== Protein content of human iPSC-derived kidney organoids at day 25 under normoxia (1 to 283 of 3401) ==

Kidney organoids were derived from human induced pluripotent stem cells with a directed differentiation protocol that yields nephron epithelia alongside stromal, endothelial and off-target cell populations. Whole single organoids were collected at day 25 of differentiation after continuous culture at normal oxygen (19% O2), as stage-matched controls for organoids recovering from hypoxic injury.

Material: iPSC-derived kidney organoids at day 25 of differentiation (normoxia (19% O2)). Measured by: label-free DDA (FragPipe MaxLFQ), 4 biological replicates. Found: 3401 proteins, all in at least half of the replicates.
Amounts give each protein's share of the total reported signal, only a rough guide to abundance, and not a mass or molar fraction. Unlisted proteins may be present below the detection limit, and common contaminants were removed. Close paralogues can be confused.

Actin, cytoplasmic 2 (ACTG1): 65000 ppm; Histone H2A type 1 (H2AC11): 51000 ppm; Actin, alpha cardiac muscle 1 (ACTC1): 35000 ppm; Histone H2B type F-S (H2BC12L): 33000 ppm; Histone H4 (H4C1): 22000 ppm; Tubulin alpha-1B chain (TUBA1B): 20000 ppm; Glyceraldehyde-3-phosphate dehydrogenase (GAPDH): 13000 ppm; Tubulin beta chain (TUBB): 12000 ppm; Histone H1.2 (H1-2): 10000 ppm; Glutathione S-transferase P (GSTP1): 8400 ppm; Vimentin (VIM): 7500 ppm; Alpha-enolase (ENO1): 7100 ppm; Ubiquitin-ribosomal protein eS31 fusion protein (RPS27A): 7100 ppm; Peptidyl-prolyl cis-trans isomerase A (PPIA): 7000 ppm; Triosephosphate isomerase (TPI1): 6500 ppm; Histone H3.1 (H3C1): 6300 ppm; Elongation factor 1-alpha 1 (EEF1A1): 6000 ppm; Heterogeneous nuclear ribonucleoproteins A2/B1 (HNRNPA2B1): 5900 ppm; Macrophage migration inhibitory factor (MIF): 5400 ppm; Heat shock protein HSP 90-beta (HSP90AB1): 5200 ppm; Tubulin beta-4B chain (TUBB4B): 5100 ppm; Heterogeneous nuclear ribonucleoprotein K (HNRNPK): 4800 ppm; Actin, cytoplasmic 1 (ACTB): 4800 ppm.
Profilin-1 (PFN1): 4800 ppm; Heterogeneous nuclear ribonucleoprotein H (HNRNPH1): 4400 ppm; Heterogeneous nuclear ribonucleoprotein D0 (HNRNPD): 4400 ppm; Heterogeneous nuclear ribonucleoprotein A1 (HNRNPA1): 4400 ppm; Histone H1.5 (H1-5): 4300 ppm; Heat shock cognate 71 kDa protein (HSPA8): 4200 ppm; Tubulin alpha-4A chain (TUBA4A): 3700 ppm; 14-3-3 protein zeta/delta (YWHAZ): 3600 ppm; Phosphoglycerate kinase 1 (PGK1): 3600 ppm; Stathmin (STMN1): 3500 ppm; High mobility group protein B1 (HMGB1): 3300 ppm; L-lactate dehydrogenase B chain (LDHB): 3300 ppm; Cofilin-1 (CFL1): 3200 ppm; Pyruvate kinase PKM (PKM): 3100 ppm; Nucleophosmin (NPM1): 3000 ppm; Heterogeneous nuclear ribonucleoprotein U (HNRNPU): 3000 ppm; Calreticulin (CALR): 3000 ppm; Phosphatidylethanolamine-binding protein 1 (PEBP1): 2700 ppm; Peroxiredoxin-1 (PRDX1): 2700 ppm; Superoxide dismutase [Cu-Zn] (SOD1): 2600 ppm; Putative histone H2B type 2-C (H2BC20P): 2600 ppm; Large ribosomal subunit protein P2 (RPLP2): 2500 ppm; Nucleolin (NCL): 2500 ppm.
14-3-3 protein epsilon (YWHAE): 2500 ppm; Heterogeneous nuclear ribonucleoproteins C1/C2 (HNRNPC): 2400 ppm; Tropomyosin alpha-4 chain (TPM4): 2400 ppm; Cellular retinoic acid-binding protein 1 (CRABP1): 2400 ppm; Endoplasmic reticulum chaperone BiP (HSPA5): 2300 ppm; mRNA turnover protein 4 homolog (MRTO4): 2300 ppm; Histone lysine demethylase PHF8 (PHF8): 2300 ppm; High mobility group protein HMGI-C (HMGA2): 2100 ppm; Serpin H1 (SERPINH1): 2100 ppm; Serine/arginine-rich splicing factor 3 (SRSF3): 2000 ppm; Protein SET (SET): 2000 ppm; Heat shock 70 kDa protein 1A (HSPA1A): 2000 ppm; Keratin, type II cytoskeletal 8 (KRT8): 1900 ppm; Enhancer of rudimentary homolog (ERH): 1900 ppm; Histone H2A.Z (H2AZ1): 1900 ppm; Peroxiredoxin-5, mitochondrial (PRDX5): 1900 ppm; Heterogeneous nuclear ribonucleoprotein A3 (HNRNPA3): 1800 ppm; Tubulin alpha-1A chain (TUBA1A): 1800 ppm; Prothymosin alpha (PTMA): 1800 ppm; Heterogeneous nuclear ribonucleoprotein A0 (HNRNPA0): 1800 ppm; Helicase SRCAP (SRCAP): 1800 ppm; Serine/arginine-rich splicing factor 1 (SRSF1): 1800 ppm; Peroxiredoxin-6 (PRDX6): 1800 ppm.
10 kDa heat shock protein, mitochondrial (HSPE1): 1800 ppm; Heterogeneous nuclear ribonucleoprotein D-like (HNRNPDL): 1800 ppm; Thymosin beta-4 (TMSB4X): 1800 ppm; Endoplasmin (HSP90B1): 1800 ppm; Fructose-bisphosphate aldolase A (ALDOA): 1700 ppm; Transcription intermediary factor 1-beta (TRIM28): 1700 ppm; Protein disulfide-isomerase A3 (PDIA3): 1700 ppm; Heterogeneous nuclear ribonucleoprotein M (HNRNPM): 1700 ppm; Peptidyl-prolyl cis-trans isomerase B (PPIB): 1600 ppm; Calmodulin-1 (CALM1): 1600 ppm; Heterogeneous nuclear ribonucleoprotein L (HNRNPL): 1600 ppm; Galectin-1 (LGALS1): 1600 ppm; Acidic leucine-rich nuclear phosphoprotein 32 family member A (ANP32A): 1500 ppm; Heat shock protein HSP 90-alpha (HSP90AA1): 1500 ppm; Chloride intracellular channel protein 1 (CLIC1): 1500 ppm; Parathymosin (PTMS): 1400 ppm; Poly(rC)-binding protein 1 (PCBP1): 1400 ppm; Calnexin (CANX): 1400 ppm; Myosin light polypeptide 6 (MYL6): 1400 ppm; GTP-binding nuclear protein Ran (RAN): 1400 ppm; Creatine kinase B-type (CKB): 1400 ppm; Core histone macro-H2A.1 (MACROH2A1): 1400 ppm; Spliceosome RNA helicase DDX39B (DDX39B): 1300 ppm.
Phosphoglycerate mutase 1 (PGAM1): 1300 ppm; Small ubiquitin-related modifier 2 (SUMO2): 1300 ppm; Ubiquitin-like modifier-activating enzyme 1 (UBA1): 1300 ppm; Protein disulfide-isomerase A6 (PDIA6): 1300 ppm; Thioredoxin (TXN): 1300 ppm; Rho GDP-dissociation inhibitor 1 (ARHGDIA): 1300 ppm; Heat shock protein beta-1 (HSPB1): 1300 ppm; Splicing factor, proline- and glutamine-rich (SFPQ): 1300 ppm; Probable ATP-dependent RNA helicase DDX17 (DDX17): 1300 ppm; Interleukin enhancer-binding factor 2 (ILF2): 1300 ppm; Non-POU domain-containing octamer-binding protein (NONO): 1300 ppm; Keratin, type I cytoskeletal 19 (KRT19): 1300 ppm; Peroxiredoxin-2 (PRDX2): 1300 ppm; Activated RNA polymerase II transcriptional coactivator p15 (SUB1): 1200 ppm; Collagen alpha-2(I) chain (COL1A2): 1200 ppm; Tubulin beta-2B chain (TUBB2B): 1200 ppm; Transketolase (TKT): 1200 ppm; Small ribosomal subunit protein uS2 (RPSA): 1200 ppm; Matrin-3 (MATR3): 1200 ppm; Elongation factor 1-beta (EEF1B2): 1200 ppm; Large ribosomal subunit protein P1 (RPLP1): 1200 ppm; Malate dehydrogenase, mitochondrial (MDH2): 1200 ppm; Splicing factor U2AF 65 kDa subunit (U2AF2): 1200 ppm.
Histone H1.0 (H1-0): 1200 ppm; Mitotic-spindle organizing protein 2B (MZT2B): 1200 ppm, detected in 3 of 4; Heterogeneous nuclear ribonucleoprotein H3 (HNRNPH3): 1100 ppm; Spectrin alpha chain, non-erythrocytic 1 (SPTAN1): 1100 ppm; Malate dehydrogenase, cytoplasmic (MDH1): 1100 ppm; 60 kDa heat shock protein, mitochondrial (HSPD1): 1100 ppm; Hepatoma-derived growth factor (HDGF): 1100 ppm; Dihydropyrimidinase-related protein 2 (DPYSL2): 1100 ppm; Poly(rC)-binding protein 2 (PCBP2): 1100 ppm; Barrier-to-autointegration factor (BANF1): 1100 ppm; Putative hydrolase DDAH2 (DDAH2): 1100 ppm; Heterogeneous nuclear ribonucleoprotein R (HNRNPR): 1100 ppm; Parkinson disease protein 7 (PARK7): 1100 ppm; Eukaryotic initiation factor 4A-I (EIF4A1): 1100 ppm; Polypyrimidine tract-binding protein 1 (PTBP1): 1100 ppm; Signal recognition particle 14 kDa protein (SRP14): 1100 ppm; Sal-like protein 2 (SALL2): 1100 ppm, detected in 3 of 4; Serine/arginine-rich splicing factor 2 (SRSF2): 1000 ppm; Prosaposin (PSAP): 1000 ppm; Heterogeneous nuclear ribonucleoprotein F (HNRNPF): 1000 ppm; Ubiquitin carboxyl-terminal hydrolase isozyme L1 (UCHL1): 1000 ppm; Basement membrane-specific heparan sulfate proteoglycan core protein (HSPG2): 1000 ppm; Alpha-actinin-4 (ACTN4): 1000 ppm.
Glucosidase 2 subunit beta (PRKCSH): 990 ppm; Lamin-B2 (LMNB2): 990 ppm; RNA-binding motif protein, X chromosome (RBMX): 990 ppm; Fibronectin (FN1): 980 ppm; Non-selective voltage-gated ion channel VDAC1 (VDAC1): 970 ppm; RNA-binding protein FUS (FUS): 970 ppm; Elongation factor 2 (EEF2): 970 ppm; Small ribosomal subunit protein uS7 (RPS5): 970 ppm; 6-phosphogluconate dehydrogenase, decarboxylating (PGD): 960 ppm; Lamin-B1 (LMNB1): 960 ppm; Fascin (FSCN1): 950 ppm; Cystatin-B (CSTB): 950 ppm; Small ribosomal subunit protein eS25 (RPS25): 950 ppm; D-3-phosphoglycerate dehydrogenase (PHGDH): 940 ppm; Brain acid soluble protein 1 (BASP1): 930 ppm; Myosin-9 (MYH9): 930 ppm; Histone-binding protein RBBP4 (RBBP4): 930 ppm; Large ribosomal subunit protein uL10 (RPLP0): 910 ppm; Interleukin enhancer-binding factor 3 (ILF3): 900 ppm; Fibrillin-2 (FBN2): 890 ppm; KH domain-containing, RNA-binding, signal transduction-associated protein 1 (KHDRBS1): 880 ppm; Signal recognition particle 9 kDa protein (SRP9): 880 ppm; Small ribosomal subunit protein eS12 (RPS12): 870 ppm.
ATP-dependent RNA helicase A (DHX9): 870 ppm; Annexin A2 (ANXA2): 870 ppm; Drebrin (DBN1): 870 ppm; Myotrophin (MTPN): 860 ppm; Small ribosomal subunit protein eS28 (RPS28): 860 ppm; Far upstream element-binding protein 2 (KHSRP): 850 ppm; Cathepsin B (CTSB): 850 ppm; Hsc70-interacting protein (ST13): 850 ppm; Histone H2A type 2-B (H2AC21): 840 ppm; Collagen alpha-1(I) chain (COL1A1): 840 ppm; Transaldolase (TALDO1): 830 ppm; Myristoylated alanine-rich C-kinase substrate (MARCKS): 830 ppm; Annexin A6 (ANXA6): 830 ppm; High mobility group protein B2 (HMGB2): 830 ppm; Insulin-like growth factor 2 mRNA-binding protein 1 (IGF2BP1): 820 ppm; Large ribosomal subunit protein uL11 (RPL12): 810 ppm; Peptidyl-prolyl cis-trans isomerase FKBP1A (FKBP1A): 800 ppm; Y-box-binding protein 1 (YBX1): 790 ppm; Cytoskeleton-associated protein 4 (CKAP4): 790 ppm; X-ray repair cross-complementing protein 6 (XRCC6): 790 ppm; L-lactate dehydrogenase A chain (LDHA): 780 ppm; Prolyl endopeptidase (PREP): 780 ppm; Thioredoxin-dependent peroxide reductase, mitochondrial (PRDX3): 780 ppm.
X-ray repair cross-complementing protein 5 (XRCC5): 780 ppm; Myosin regulatory light chain 12B (MYL12B): 780 ppm; High mobility group protein B3 (HMGB3): 770 ppm; Filamin-A (FLNA): 760 ppm; Transitional endoplasmic reticulum ATPase (VCP): 760 ppm; Heterogeneous nuclear ribonucleoprotein Q (SYNCRIP): 760 ppm; Annexin A5 (ANXA5): 760 ppm; Nucleosome assembly protein 1-like 1 (NAP1L1): 760 ppm; Podocalyxin (PODXL): 760 ppm; Serine/arginine-rich splicing factor 6 (SRSF6): 750 ppm; 26S proteasome non-ATPase regulatory subunit 11 (PSMD11): 750 ppm; 14-3-3 protein gamma (YWHAG): 740 ppm; Serine/arginine-rich splicing factor 7 (SRSF7): 740 ppm; Protein disulfide-isomerase (P4HB): 730 ppm; Histone H1.10 (H1-10): 730 ppm; Protein S100-A11 (S100A11): 720 ppm; Proteasome activator complex subunit 1 (PSME1): 710 ppm; Ran-specific GTPase-activating protein (RANBP1): 700 ppm; Gelsolin (GSN): 700 ppm; Cadherin-11 (CDH11): 700 ppm; Myosin-10 (MYH10): 700 ppm; High mobility group protein HMG-I/HMG-Y (HMGA1): 700 ppm; Prostaglandin E synthase 3 (PTGES3): 700 ppm.
Small ribosomal subunit protein eS8 (RPS8): 700 ppm; Serine/arginine-rich splicing factor 9 (SRSF9): 700 ppm; Complement component 1 Q subcomponent-binding protein, mitochondrial (C1QBP): 690 ppm; Collagen alpha-1(XVIII) chain (COL18A1): 690 ppm; Septin-2 (SEPTIN2): 690 ppm; Versican core protein (VCAN): 690 ppm; BTB/POZ domain-containing protein KCTD12 (KCTD12): 690 ppm; Ras-related protein Rab-1A (RAB1A): 690 ppm; Nascent polypeptide-associated complex subunit alpha, muscle-specific form (NACA): 670 ppm; Membrane-associated progesterone receptor component 1 (PGRMC1): 670 ppm; Transcription factor BTF3 homolog 4 (BTF3L4): 670 ppm; Vinculin (VCL): 670 ppm; U1 small nuclear ribonucleoprotein A (SNRPA): 670 ppm; Stress-induced-phosphoprotein 1 (STIP1): 660 ppm; Nucleoside diphosphate kinase B (NME2): 660 ppm; LIM and SH3 domain protein 1 (LASP1): 660 ppm; Large ribosomal subunit protein eL18 (RPL18): 650 ppm; Keratin, type I cytoskeletal 18 (KRT18): 650 ppm; 2-iminobutanoate/2-iminopropanoate deaminase (RIDA): 650 ppm; Acid ceramidase (ASAH1): 650 ppm; Neutral alpha-glucosidase AB (GANAB): 650 ppm; Protein disulfide-isomerase A4 (PDIA4): 640 ppm; Aldehyde dehydrogenase 1A1 (ALDH1A1): 640 ppm.
Large ribosomal subunit protein eL14 (RPL14): 630 ppm; Elongation factor 1-delta (EEF1D): 630 ppm; Calponin-3 (CNN3): 630 ppm; Far upstream element-binding protein 1 (FUBP1): 630 ppm; Reticulocalbin-2 (RCN2): 630 ppm; Large ribosomal subunit protein uL5 (RPL11): 620 ppm; Large ribosomal subunit protein uL14 (RPL23): 620 ppm; Pre-mRNA-processing factor 19 (PRPF19): 620 ppm; Cold-inducible RNA-binding protein (CIRBP): 620 ppm; F-actin-capping protein subunit alpha-1 (CAPZA1): 620 ppm; Ubiquitin-conjugating enzyme E2 L3 (UBE2L3): 610 ppm; Tropomyosin alpha-3 chain (TPM3): 610 ppm; Importin-4 (IPO4): 610 ppm; Ubiquitin-like protein NEDD8 (NEDD8): 600 ppm; Small ribosomal subunit protein uS3 (RPS3): 600 ppm; Adapter SH3BGRL (SH3BGRL): 600 ppm; Large ribosomal subunit protein uL23 (RPL23A): 600 ppm; Large ribosomal subunit protein uL22 (RPL17): 600 ppm; Cadherin-2 (CDH2): 600 ppm; Serine/threonine-protein phosphatase 2A 65 kDa regulatory subunit A alpha isoform (PPP2R1A): 600 ppm; Fatty acid-binding protein 5 (FABP5): 590 ppm; Tubulin-specific chaperone A (TBCA): 590 ppm; Small ribosomal subunit protein uS5 (RPS2): 590 ppm.
Small ribosomal subunit protein eS19 (RPS19): 590 ppm; Non-selective voltage-gated ion channel VDAC2 (VDAC2): 580 ppm; Moesin (MSN): 580 ppm; Eukaryotic translation initiation factor 3 subunit E (EIF3E): 580 ppm; Large ribosomal subunit protein uL1 (RPL10A): 580 ppm; Transformer-2 protein homolog beta (TRA2B): 580 ppm; 6-phosphogluconolactonase (PGLS): 580 ppm; Small ribosomal subunit protein uS11 (RPS14): 570 ppm; DNA repair nuclease/redox regulator APEX1 (APEX1): 570 ppm; Glucose-6-phosphate isomerase (GPI): 570 ppm; Large ribosomal subunit protein eL6 (RPL6): 570 ppm; Plectin (PLEC): 570 ppm; TAR DNA-binding protein 43 (TARDBP): 570 ppm; Large ribosomal subunit protein eL19 (RPL19): 560 ppm; Small ribosomal subunit protein uS13 (RPS18): 560 ppm; Annexin A1 (ANXA1): 560 ppm; Small ribosomal subunit protein RACK1 (RACK1): 550 ppm; ATP synthase F(1) complex subunit beta, mitochondrial (ATP5F1B): 550 ppm; THO complex subunit 4 (ALYREF): 550 ppm; Large ribosomal subunit protein uL4 (RPL4): 540 ppm; Collagen alpha-1(XII) chain (COL12A1): 540 ppm; 14-3-3 protein theta (YWHAQ): 540 ppm; Nuclear autoantigenic sperm protein (NASP): 540 ppm.
ATP synthase F(0) complex subunit e, mitochondrial (ATP5ME): 540 ppm; Small nuclear ribonucleoprotein Sm D2 (SNRPD2): 530 ppm; Small ribosomal subunit protein eS10 (RPS10): 530 ppm; Lactoylglutathione lyase (GLO1): 530 ppm; Proteasome subunit alpha type-5 (PSMA5): 520 ppm; Glutathione S-transferase Mu 2 (GSTM2): 520 ppm; Caldesmon (CALD1): 520 ppm.

Structural and housekeeping proteins dominate: cytoplasmic actin, histones, tubulins, GAPDH and vimentin. Cardiac actin (ACTC1) is the third most intense protein, a sign of the muscle-like off-target cells typical of these organoids, and the retinoid-binding protein CRABP1 is also prominent.